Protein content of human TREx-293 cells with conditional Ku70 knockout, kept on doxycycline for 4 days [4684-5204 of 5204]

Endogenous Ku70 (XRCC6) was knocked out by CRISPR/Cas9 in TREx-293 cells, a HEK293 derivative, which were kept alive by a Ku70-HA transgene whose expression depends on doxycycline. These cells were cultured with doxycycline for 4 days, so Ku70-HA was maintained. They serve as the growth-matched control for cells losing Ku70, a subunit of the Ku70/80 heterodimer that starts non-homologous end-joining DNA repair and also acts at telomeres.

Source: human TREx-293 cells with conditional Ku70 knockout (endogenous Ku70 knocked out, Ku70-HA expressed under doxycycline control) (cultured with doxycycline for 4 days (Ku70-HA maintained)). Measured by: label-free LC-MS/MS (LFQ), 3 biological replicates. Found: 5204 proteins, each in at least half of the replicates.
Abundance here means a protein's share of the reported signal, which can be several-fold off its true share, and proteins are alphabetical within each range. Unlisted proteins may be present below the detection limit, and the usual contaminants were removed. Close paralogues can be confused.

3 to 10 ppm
- ACP6 Lysophosphatidic acid phosphatase type 6
- ACSF2 Medium-chain acyl-CoA ligase ACSF2, mitochondrial
- ACSF3 Malonate--CoA ligase ACSF3, mitochondrial
- AKAP17A A-kinase anchor protein 17A
- AP4S1 AP-4 complex subunit sigma-1
- APBB1 Amyloid beta precursor protein binding family B member 1
- ARHGEF6 Rho guanine nucleotide exchange factor 6
- ARMC1 Armadillo repeat-containing protein 1
- ARPIN Arpin
- B3GALT6 Beta-1,3-galactosyltransferase 6
- BAG4 BAG family molecular chaperone regulator 4
- BBC3 Bcl-2-binding component 3, isoforms 1/2
- BMP2K BMP-2-inducible protein kinase
- BTN2A1 Butyrophilin subfamily 2 member A1
- BUD13 BUD13 homolog
- CAMK1D Calcium/calmodulin-dependent protein kinase type 1D
- CBX4 E3 SUMO-protein ligase CBX4
- CBX8 Chromobox protein homolog 8
- CCDC88C Protein Daple
- CCNH Cyclin-H
- CCNY/CCNYL1 Cyclin-Y
- CDC42EP1 Cdc42 effector protein 1
- CDC7 Cell division cycle 7-related protein kinase
- CDCA5 Sororin
- CDK2AP1 Cyclin-dependent kinase 2-associated protein 1
- CDKN2C Cyclin-dependent kinase 4 inhibitor C
- CEP135 Centrosomal protein of 135 kDa
- CFAP36 Cilia- and flagella-associated protein 36
- CHEK2 Serine/threonine-protein kinase Chk2
- COL18A1 Collagen alpha-1(XVIII) chain
- COMMD7 COMM domain-containing protein 7
- COMTD1 Catechol O-methyltransferase domain-containing protein 1
- CRMP1 Dihydropyrimidinase-related protein 1
- CXXC1 CXXC-type zinc finger protein 1
- CYP20A1 Cytochrome P450 20A1
- CYTH1/CYTH2/CYTH3 Cytohesin-1
- DAZAP2 DAZ-associated protein 2
- DCAF16 DDB1- and CUL4-associated factor 16
- DERPC Decreased expression in renal and prostate cancer protein
- DGCR8 Microprocessor complex subunit DGCR8
- DNAAF2 Protein kintoun
- DNAH17 Dynein axonemal heavy chain 17
- DUSP12 Dual specificity protein phosphatase 12
- DVL1P1/DVL1 Putative segment polarity protein dishevelled homolog DVL1P1
- EAF1 ELL-associated factor 1
- EGFR Epidermal growth factor receptor
- EPHA7 Ephrin type-A receptor 7
- EPM2AIP1 EPM2A-interacting protein 1
- ERCC5 DNA excision repair protein ERCC-5
- FAR2 Fatty acyl-CoA reductase 2
- FBXL18 F-box/LRR-repeat protein 18
- FBXO21 F-box only protein 21
- FCF1 rRNA-processing protein FCF1 homolog
- FITM2 Acyl-coenzyme A diphosphatase FITM2
- FLCN Folliculin
- FMNL2 Formin-like protein 2
- FNBP4 Formin-binding protein 4
- FSTL1 Follistatin-related protein 1
- GMEB1 Glucocorticoid modulatory element-binding protein 1
- GPR107 Protein GPR107
- GTF2H3 General transcription factor IIH subunit 3
- HOXA13 Homeobox protein Hox-A13
- HSD17B8 (3R)-3-hydroxyacyl-CoA dehydrogenase
- HUS1 Checkpoint protein HUS1
- HYCC1 Hyccin
- ICE1 Little elongation complex subunit 1
- IFRD2 Interferon-related developmental regulator 2
- INPP4A Inositol polyphosphate-4-phosphatase type I A
- INPP5K Inositol polyphosphate 5-phosphatase K
- INTS12 Integrator complex subunit 12
- IPO13 Importin-13
- IREB2 Iron-responsive element-binding protein 2
- ITM2B Integral membrane protein 2B
- JMJD4 2-oxoglutarate and iron-dependent oxygenase JMJD4
- KBTBD11 Kelch repeat and BTB domain-containing protein 11
- KDM1B Lysine-specific histone demethylase 2
- KIAA1143 Uncharacterized protein KIAA1143
- KIF13B Kinesin-like protein KIF13B
- LATS1 Serine/threonine-protein kinase LATS1
- LRRC8D Volume-regulated anion channel subunit LRRC8D
- MANEA Glycoprotein endo-alpha-1,2-mannosidase
- MAP2K6 Dual specificity mitogen-activated protein kinase kinase 6
- MARS2 Methionine--tRNA ligase, mitochondrial
- MB21D2 Nucleotidyltransferase MB21D2
- MBD1 Methyl-CpG-binding domain protein 1
- MFN1 Mitofusin-1
- MGME1 Mitochondrial genome maintenance exonuclease 1
- MOCS3 Adenylyltransferase and sulfurtransferase MOCS3
- MPDZ Multiple PDZ domain protein
- MPHOSPH8 M-phase phosphoprotein 8
- MRS2 Magnesium transporter MRS2 homolog, mitochondrial
- MSL1 Male-specific lethal 1 homolog
- MTFR1 Mitochondrial fission regulator 1
- NDE1 Nuclear distribution protein nudE homolog 1
- NHEJ1 Non-homologous end-joining factor 1
- NOL12 Nucleolar protein 12
- NR2F6 Nuclear receptor subfamily 2 group F member 6
- NRBF2 Nuclear receptor-binding factor 2
- PAAF1 Proteasomal ATPase-associated factor 1
- PACS1 Phosphofurin acidic cluster sorting protein 1
- PACSIN3 Protein kinase C and casein kinase substrate in neurons protein 3
- PDE8A High affinity cAMP-specific and IBMX-insensitive 3',5'-cyclic phosphodiesterase 8A
- PIGO GPI ethanolamine phosphate transferase 3, catalytic subunit
- PIGU GPI-anchor transamidase component PIGU
- PLA2G4A Cytosolic phospholipase A2
- POGLUT1 Protein O-glucosyltransferase 1
- POLR1F DNA-directed RNA polymerase I subunit RPA43
- PPP2CB Serine/threonine-protein phosphatase 2A catalytic subunit beta isoform
- PPP2R2D Serine/threonine-protein phosphatase 2A 55 kDa regulatory subunit B delta isoform
- PPP6R2 Serine/threonine-protein phosphatase 6 regulatory subunit 2
- PRKAR1B cAMP-dependent protein kinase type I-beta regulatory subunit
- PTMS Parathymosin
- PTOV1 Prostate tumor-overexpressed gene 1 protein
- PTPRG Receptor-type tyrosine-protein phosphatase gamma
- RABIF Guanine nucleotide exchange factor MSS4
- RAD51 DNA repair protein RAD51 homolog 1
- RAD54L2 Helicase ARIP4
- RAPGEF6 Rap guanine nucleotide exchange factor 6
- RBM5 RNA-binding protein 5
- RC3H1 Roquin-1
- REPIN1 DNA-binding protein REPIN1
- RFTN1 Raftlin
- RNF146 E3 ubiquitin-protein ligase RNF146
- RNF5 E3 ubiquitin-protein ligase RNF5
- RTKN Rhotekin
- SDHAF3 Succinate dehydrogenase assembly factor 3, mitochondrial
- SIN3B Paired amphipathic helix protein Sin3b
- SLBP Histone RNA hairpin-binding protein
- SLC16A10 Monocarboxylate transporter 10
- SLC44A1 Choline transporter-like protein 1
- SLC5A3 Sodium/myo-inositol cotransporter
- SNX18 Sorting nexin-18
- SNX7 Sorting nexin-7
- SPRYD7 SPRY domain-containing protein 7
- SUDS3 Sin3 histone deacetylase corepressor complex component SDS3
- TAF6 Transcription initiation factor TFIID subunit 6
- THEM4 Acyl-coenzyme A thioesterase THEM4
- TIMM10B Mitochondrial import inner membrane translocase subunit Tim10 B
- TMEM106B Transmembrane protein 106B
- TMEM126A Transmembrane protein 126A
- TMEM160 Transmembrane protein 160
- TMEM177 Transmembrane protein 177
- TNRC6B Trinucleotide repeat-containing gene 6B protein
- TOR3A Torsin-3A
- TSEN2 tRNA-splicing endonuclease subunit Sen2
- TSPAN6 Tetraspanin-6
- TSR3 18S rRNA aminocarboxypropyltransferase
- TUSC2 Tumor suppressor candidate 2
- USP22 Ubiquitin carboxyl-terminal hydrolase 22
- WDFY1 WD repeat and FYVE domain-containing protein 1
- WDR7 WD repeat-containing protein 7
- WDR73 Integrator complex assembly factor WDR73
- XPC DNA repair protein complementing XP-C cells
- ZFC3H1 Zinc finger C3H1 domain-containing protein
- ZFPL1 Zinc finger protein-like 1
- ZNF609 Zinc finger protein 609
- ZNF687 Zinc finger protein 687

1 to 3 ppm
- ABCB8 Mitochondrial potassium channel ATP-binding subunit
- ACAP2 Arf-GAP with coiled-coil, ANK repeat and PH domain-containing protein 2
- ACY1 Aminoacylase-1
- ADA Adenosine deaminase
- AEBP2 Zinc finger protein AEBP2
- ALAD Delta-aminolevulinic acid dehydratase
- ALG13 UDP-N-acetylglucosamine transferase subunit ALG13
- AMZ2 Archaemetzincin-2
- ANGEL2 Protein angel homolog 2
- AP4E1 AP-4 complex subunit epsilon-1
- APC Adenomatous polyposis coli protein
- ARGLU1 Arginine and glutamate-rich protein 1
- ARHGAP21 Rho GTPase-activating protein 21
- ARL14EP ARL14 effector protein
- ASB3 Ankyrin repeat and SOCS box protein 3
- ATP13A3 Polyamine-transporting ATPase 13A3
- ATP2C1 Calcium-transporting ATPase type 2C member 1
- ATP6V0D2 V-type proton ATPase subunit d 2
- ATP7A Copper-transporting ATPase 1
- ATXN3 Ataxin-3
- BACH1 Transcription regulator protein BACH1
- BANP Protein BANP
- BCAP29 B-cell receptor-associated protein 29
- BCKDHB 2-oxoisovalerate dehydrogenase subunit beta, mitochondrial
- BEND3 BEN domain-containing protein 3
- BIRC2/BIRC3 Baculoviral IAP repeat-containing protein 2
- BLOC1S6 Biogenesis of lysosome-related organelles complex 1 subunit 6
- BLTP2 Bridge-like lipid transfer protein family member 2
- BLTP3A Bridge-like lipid transfer protein family member 3A
- BLTP3B Bridge-like lipid transfer protein family member 3B
- BOD1 Biorientation of chromosomes in cell division protein 1
- BORCS6 BLOC-1-related complex subunit 6
- BRD9 Bromodomain-containing protein 9
- BRPF1 Peregrin
- C1D Nuclear nucleic acid-binding protein C1D
- C3orf38 Uncharacterized protein C3orf38
- C9orf40 Uncharacterized protein C9orf40
- CACTIN Splicing factor Cactin
- CASC3 Protein CASC3
- CCDC117 Coiled-coil domain-containing protein 117
- CCDC90B Coiled-coil domain-containing protein 90B, mitochondrial
- CCDC91 Coiled-coil domain-containing protein 91
- CD320 CD320 antigen
- CDAN1 Codanin-1
- CDC42EP4 Cdc42 effector protein 4
- CDCA7L Cell division cycle-associated 7-like protein
- CDK19 Cyclin-dependent kinase 19
- CDK5RAP1 Mitochondrial tRNA methylthiotransferase CDK5RAP1
- CENPB Major centromere autoantigen B
- CENPC Centromere protein C
- CHPF2 Chondroitin sulfate glucuronyltransferase
- CHSY1 Chondroitin sulfate synthase 1
- CLK2 Dual specificity protein kinase CLK2
- CLTA Clathrin light chain A
- CNOT4 CCR4-NOT transcription complex subunit 4
- COX14 Cytochrome c oxidase assembly protein COX14
- CPNE2 Copine-2
- CRACD Capping protein-inhibiting regulator of actin dynamics
- CREBBP CREB-binding protein
- CRELD2 Protein disulfide isomerase CRELD2
- CSGALNACT2 Chondroitin sulfate N-acetylgalactosaminyltransferase 2
- CWC25 Pre-mRNA-splicing factor CWC25 homolog
- CYB5A Cytochrome b5
- CYP4X1 Cytochrome P450 4X1
- DAB2 Disabled homolog 2
- DCAF11 DDB1- and CUL4-associated factor 11
- DDB2 DNA damage-binding protein 2
- DESI1 Desumoylating isopeptidase 1
- DFFB DNA fragmentation factor subunit beta
- DGKH Diacylglycerol kinase eta
- DNA2 DNA replication ATP-dependent helicase/nuclease DNA2
- DNAJC16 DnaJ homolog subfamily C member 16
- DNAJC6 Auxilin
- DNASE2 Deoxyribonuclease-2-alpha
- DNMBP Dynamin-binding protein
- DOLPP1 Dolichyldiphosphatase 1
- DPY19L3 Protein C-mannosyl-transferase DPY19L3
- DTNBP1 Dysbindin
- DYNC2I2 Cytoplasmic dynein 2 intermediate chain 2
- DYNC2LI1 Cytoplasmic dynein 2 light intermediate chain 1
- ECT2 Protein ECT2
- EIF4EBP2 Eukaryotic translation initiation factor 4E-binding protein 2
- ELF2 ETS-related transcription factor Elf-2
- EPN2 Epsin-2
- ESCO2 N-acetyltransferase ESCO2
- EXOC6B Exocyst complex component 6B
- EXT2 Exostosin-2
- F8A1 40-kDa huntingtin-associated protein
- FAM234A Protein FAM234A
- FAM83H Protein FAM83H
- FBXO28 F-box only protein 28
- FBXW9 F-box/WD repeat-containing protein 9
- FERMT1 Fermitin family homolog 1
- FGFR1OP2 FGFR1 oncogene partner 2
- FKRP Ribitol 5-phosphate transferase FKRP
- FOXO1 Forkhead box protein O1
- FOXRED2 FAD-dependent oxidoreductase domain-containing protein 2
- FPGS Folylpolyglutamate synthase, mitochondrial
- FYCO1 FYVE and coiled-coil domain-containing protein 1
- GALNT1 Polypeptide N-acetylgalactosaminyltransferase 1
- GET1 Guided entry of tail-anchored proteins factor 1
- GFOD1/GFOD2 Glucose-fructose oxidoreductase domain-containing protein 1
- GHDC GH3 domain-containing protein
- GLCE D-glucuronyl C5-epimerase
- GLT8D1 Glycosyltransferase 8 domain-containing protein 1
- GM2A Ganglioside GM2 activator
- GNAO1 Guanine nucleotide-binding protein G(o) subunit alpha
- GNB1L Guanine nucleotide-binding protein subunit beta-like protein 1
- GOSR2 Golgi SNAP receptor complex member 2
- GPALPP1 GPALPP motifs-containing protein 1
- GPATCH2 G patch domain-containing protein 2
- GPC4/GPC6 Glypican-4
- GPCPD1 Glycerophosphocholine phosphodiesterase GPCPD1
- GPR180 Integral membrane protein GPR180
- GPRIN1 G protein-regulated inducer of neurite outgrowth 1
- GRB10 Growth factor receptor-bound protein 10
- GSTCD Glutathione S-transferase C-terminal domain-containing protein
- HELB DNA helicase B
- HES1 Transcription factor HES-1
- HMGA2 High mobility group protein HMGI-C
- HOXB9 Homeobox protein Hox-B9
- IBTK Inhibitor of Bruton tyrosine kinase
- ING3 Inhibitor of growth protein 3
- INO80 Chromatin-remodeling ATPase INO80
- INPP5A Inositol polyphosphate-5-phosphatase A
- INTS10 Integrator complex subunit 10
- IQCB1 IQ calmodulin-binding motif-containing protein 1
- ITPR1 Inositol 1,4,5-trisphosphate-gated calcium channel ITPR1
- ITPRID2 Protein ITPRID2
- JPH1 Junctophilin-1
- KAT8 Histone acetyltransferase KAT8
- KCTD10 BTB/POZ domain-containing adapter for CUL3-mediated RhoA degradation protein 3
- KDM2B Lysine-specific demethylase 2B
- KDM5C Lysine-specific demethylase 5C
- KIAA0930 Uncharacterized protein KIAA0930
- KIAA1671 Uncharacterized protein KIAA1671
- KLHDC2 Kelch domain-containing protein 2
- KLHL11 Kelch-like protein 11
- KXD1 KxDL motif-containing protein 1
- KYAT1 Kynurenine--oxoglutarate transaminase 1
- L2HGDH L-2-hydroxyglutarate dehydrogenase, mitochondrial
- LARP1B La-related protein 1B
- LENG1 Leukocyte receptor cluster member 1
- LETMD1 LETM1 domain-containing protein 1
- LIN9 Protein lin-9 homolog
- LMBR1/LMBR1L Limb region 1 protein homolog
- LRCH1 Leucine-rich repeat and calponin homology domain-containing protein 1
- MAOA Amine oxidase [flavin-containing] A
- MAP4K5 Mitogen-activated protein kinase kinase kinase kinase 5
- MAP7D1 MAP7 domain-containing protein 1
- MAPT Microtubule-associated protein tau
- MARK1 Serine/threonine-protein kinase MARK1
- MBD2 Methyl-CpG-binding domain protein 2
- MED22 Mediator of RNA polymerase II transcription subunit 22
- METTL15 12S rRNA N(4)-cytidine methyltransferase METTL15
- METTL5 rRNA N(6)-adenosine-methyltransferase METTL5
- METTL9 Protein-L-histidine N-pros-methyltransferase
- MGAT1 Alpha-1,3-mannosyl-glycoprotein 2-beta-N-acetylglucosaminyltransferase
- MICAL3 [F-actin]-monooxygenase MICAL3
- MIOS GATOR2 complex protein MIOS
- MKRN1 E3 ubiquitin-protein ligase makorin-1
- MLLT3 Protein AF-9
- MLYCD Malonyl-CoA decarboxylase, mitochondrial
- MRM1 rRNA methyltransferase 1, mitochondrial
- MSRA Mitochondrial peptide methionine sulfoxide reductase
- MTARC2 Mitochondrial amidoxime reducing component 2
- MTHFS 5-formyltetrahydrofolate cyclo-ligase
- MTMR14 Phosphatidylinositol-3,5-bisphosphate 3-phosphatase MTMR14
- MUL1 Mitochondrial ubiquitin ligase activator of NFKB 1
- MYO9B Unconventional myosin-IXb
- NABP2 SOSS complex subunit B1
- NARS2 Asparaginyl-tRNA synthetase
- NDUFAF1 Complex I intermediate-associated protein 30, mitochondrial
- NEDD4 E3 ubiquitin-protein ligase NEDD4
- NFIB Nuclear factor 1 B-type
- NFKB2 Nuclear factor NF-kappa-B p100 subunit
- NIBAN1 Protein Niban 1
- NLRX1 NLR family member X1
- NOTCH2 Neurogenic locus notch homolog protein 2
- NR2C1 Nuclear receptor subfamily 2 group C member 1
- NSD1 Histone-lysine N-methyltransferase, H3 lysine-36 specific
- NSMCE2 E3 SUMO-protein ligase NSE2
- NUDT16 U8 snoRNA-decapping enzyme
- NUMB Protein numb homolog
- NUMBL Numb-like protein
- OARD1 ADP-ribose glycohydrolase OARD1
- OBI1 ORC ubiquitin ligase 1
- OFD1 Centriole and centriolar satellite protein OFD1
- OMA1 Metalloendopeptidase OMA1, mitochondrial
- OS9 Protein OS-9
- OSBPL2 Oxysterol-binding protein-related protein 2
- OSBPL3 Oxysterol-binding protein-related protein 3
- OTULINL Inactive ubiquitin thioesterase OTULINL
- PAAT ATPase PAAT
- PAPOLG Poly(A) polymerase gamma
- PDF Peptide deformylase, mitochondrial
- PDIA5 Protein disulfide-isomerase A5
- PDSS1 All trans-polyprenyl-diphosphate synthase PDSS1
- PIGA Phosphatidylinositol N-acetylglucosaminyltransferase subunit A
- PIK3R2 Phosphatidylinositol 3-kinase regulatory subunit beta
- PMS2 Mismatch repair endonuclease PMS2
- PNKP Bifunctional polynucleotide phosphatase/kinase
- POC5 Centrosomal protein POC5
- POLE2 DNA polymerase epsilon subunit 2
- POSTN Periostin
- PPP3CB Serine/threonine-protein phosphatase 2B catalytic subunit beta isoform
- PPP4R3B Serine/threonine-protein phosphatase 4 regulatory subunit 3B
- PRMT6 Protein arginine N-methyltransferase 6
- PTGR2 Prostaglandin reductase 2
- PTPMT1 Phosphatidylglycerophosphatase and protein-tyrosine phosphatase 1
- PTPN14 Tyrosine-protein phosphatase non-receptor type 14
- PTPRK Receptor-type tyrosine-protein phosphatase kappa
- PTTG1/PTTG2 Securin
- PUS7L Pseudouridylate synthase PUS7L
- PXDNL Probable oxidoreductase PXDNL
- PXK PX domain-containing protein kinase-like protein
- PXMP2 Peroxisomal membrane protein 2
- PXMP4 Peroxisomal membrane protein 4
- QSER1 Glutamine and serine-rich protein 1
- RAB6B Ras-related protein Rab-6B
- RALBP1 RalA-binding protein 1
- RALGPS2 Ras-specific guanine nucleotide-releasing factor RalGPS2
- RAPGEF1 Rap guanine nucleotide exchange factor 1
- RARS2 Probable arginine--tRNA ligase, mitochondrial
- RBM23 Probable RNA-binding protein 23
- RBM45 RNA-binding protein 45
- RBMX2 RNA-binding motif protein, X-linked 2
- RCCD1 RCC1 domain-containing protein 1
- RCOR3 REST corepressor 3
- RDH10 Retinol dehydrogenase 10
- REEP2 Receptor expression-enhancing protein 2
- RFXAP Regulatory factor X-associated protein
- RGPD8 RANBP2-like and GRIP domain-containing protein 8
- RILPL1 RILP-like protein 1
- RIPK1 Receptor-interacting serine/threonine-protein kinase 1
- RPP14 Ribonuclease P protein subunit p14
- RPS6KB2 Ribosomal protein S6 kinase beta-2
- RRN3 RNA polymerase I-specific transcription initiation factor RRN3
- SAMD1 Sterile alpha motif domain-containing protein 1
- SCD5 Stearoyl-CoA desaturase 5
- SCFD2 Sec1 family domain-containing protein 2
- SELENOO Protein adenylyltransferase SelO, mitochondrial
- SENP6 Sentrin-specific protease 6
- SETX Probable helicase senataxin
- SFN 14-3-3 protein sigma
- SFT2D2 Vesicle transport protein SFT2B
- SGK3 Serine/threonine-protein kinase Sgk3
- SH3GL3 Endophilin-A3
- SH3KBP1 SH3 domain-containing kinase-binding protein 1
- SIL1 Nucleotide exchange factor SIL1
- SIRT6 NAD-dependent protein deacylase sirtuin-6
- SIX4 Homeobox protein SIX4
- SKA3 Spindle and kinetochore-associated protein 3
- SLC25A22/SLC25A18 Mitochondrial glutamate carrier 1
- SLC25A32 Solute carrier family 25 member 32
- SLC25A33/SLC25A36 Solute carrier family 25 member 33
- SLC27A3 Long-chain fatty acid transport protein 3
- SLC30A6 Zinc transporter 6
- SLC9A6 Sodium/hydrogen exchanger 6
- SMAD2 Mothers against decapentaplegic homolog 2
- SMIM13 Small integral membrane protein 13
- SMPDL3B Acid sphingomyelinase-like phosphodiesterase 3b
- SMUG1 Single-strand selective monofunctional uracil DNA glycosylase
- SMYD2 N-lysine methyltransferase SMYD2
- SMYD3 Histone-lysine N-methyltransferase SMYD3
- SNTB1 Beta-1-syntrophin
- SPECC1 Cytospin-B
- STAT2 Signal transducer and activator of transcription 2
- STIM2 Stromal interaction molecule 2
- STOM Stomatin
- STX3 Syntaxin-3
- SUV39H1 Histone-lysine N-methyltransferase SUV39H1
- SWAP70 Switch-associated protein 70
- SYS1 Protein SYS1 homolog
- TAF6L TAF6-like RNA polymerase II p300/CBP-associated factor-associated factor 65 kDa subunit 6L
- TAF7 Transcription initiation factor TFIID subunit 7
- TAF8 Transcription initiation factor TFIID subunit 8
- TANGO6 Transport and Golgi organization protein 6 homolog
- TAPBP Tapasin
- TBC1D22A TBC1 domain family member 22A
- TBC1D2B TBC1 domain family member 2B
- TCP11L1 T-complex protein 11-like protein 1
- TENT4B Terminal nucleotidyltransferase 4B
- TERF1 Telomeric repeat-binding factor 1
- TESK2 Dual specificity testis-specific protein kinase 2
- TGOLN2 Trans-Golgi network integral membrane protein 2
- TJAP1 Tight junction-associated protein 1
- TLE5 TLE family member 5
- TMA7 Translation machinery-associated protein 7
- TMED8 Protein TMED8
- TMEM126B Complex I assembly factor TMEM126B, mitochondrial
- TMEM131 Transmembrane protein 131
- TMEM14C Transmembrane protein 14C
- TMEM167A Protein kish-A
- TMEM63A Mechanosensitive cation channel TMEM63A
- TMOD1 Tropomodulin-1
- TONSL Tonsoku-like protein
- TOP3A DNA topoisomerase 3-alpha
- TP53I11 Tumor protein p53-inducible protein 11
- TPRG1L Tumor protein p63-regulated gene 1-like protein
- TPRN Taperin
- TRAPPC12 Trafficking protein particle complex subunit 12
- TRIM9 E3 ubiquitin-protein ligase TRIM9
- TRMT10A tRNA methyltransferase 10 homolog A
- TSEN15 tRNA-splicing endonuclease subunit Sen15
- TSPO Translocator protein
- TSSC4 U5 small nuclear ribonucleoprotein TSSC4
- TTC38 Tetratricopeptide repeat protein 38
- TUFT1 Tuftelin
- TUT4 Terminal uridylyltransferase 4
- TXN2 Thioredoxin, mitochondrial
- TYW3 tRNA wybutosine-synthesizing protein 3 homolog
- UBE2J2 Ubiquitin-conjugating enzyme E2 J2
- UCKL1 Uridine-cytidine kinase-like 1
- USP1 Ubiquitin carboxyl-terminal hydrolase 1
- USP12 Ubiquitin carboxyl-terminal hydrolase 12
- USP33 Ubiquitin carboxyl-terminal hydrolase 33
- UXS1 UDP-glucuronic acid decarboxylase 1
- VAMP4 Vesicle-associated membrane protein 4
- VARS2 Valine--tRNA ligase, mitochondrial
- VEZT Vezatin
- WDCP WD repeat and coiled-coil-containing protein
- WDR37 WD repeat-containing protein 37
- WDR76 WD repeat-containing protein 76
- WDR83 WD repeat domain-containing protein 83
- YAE1 Protein YAE1 homolog
- YAF2 YY1-associated factor 2
- ZBED1 E3 SUMO-protein ligase ZBED1
- ZC3H8 Zinc finger CCCH domain-containing protein 8
- ZKSCAN1 Zinc finger protein with KRAB and SCAN domains 1
- ZMYM1 Zinc finger MYM-type protein 1
- ZNF24 Zinc finger protein 24
- ZNF292 Zinc finger protein 292
- ZNF800 Zinc finger protein 800

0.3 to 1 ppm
- AKAP11 A-kinase anchor protein 11
- BECN1 Beclin-1
- CRADD Death domain-containing protein CRADD
- CRELD1 Protein disulfide isomerase CRELD1
- ELP4 Elongator complex protein 4
- HMOX1 Heme oxygenase 1
- KDM6A Lysine-specific demethylase 6A
- KIFAP3 Kinesin-associated protein 3
- MASTL Serine/threonine-protein kinase greatwall
- Mgu Uroporphyrinogen-III synthase
- MIDEAS Mitotic deacetylase-associated SANT domain protein
- MTRF1L Peptide chain release factor 1-like, mitochondrial
- NBAS NBAS subunit of NRZ tethering complex
- PANK2 Pantothenate kinase 2, mitochondrial
- PCYT2 Ethanolamine-phosphate cytidylyltransferase
- PLCG2 1-phosphatidylinositol 4,5-bisphosphate phosphodiesterase gamma-2
- RNF138 E3 ubiquitin-protein ligase RNF138
- STARD3NL STARD3 N-terminal-like protein
- TAF5L TAF5-like RNA polymerase II p300/CBP-associated factor-associated factor 65 kDa subunit 5L
- TAX1BP1 Tax1-binding protein 1
- TIPIN TIMELESS-interacting protein
- TMEM63B Mechanosensitive cation channel TMEM63B
- TMOD2 Tropomodulin-2
- TNFAIP8 Tumor necrosis factor alpha-induced protein 8
- TXNDC16 Thioredoxin domain-containing protein 16

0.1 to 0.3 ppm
- HMGN2 Non-histone chromosomal protein HMG-17
- KRT87P Putative keratin-87 protein
- MET Hepatocyte growth factor receptor
- PIR Pirin

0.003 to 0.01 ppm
- SLC39A7 Zinc transporter SLC39A7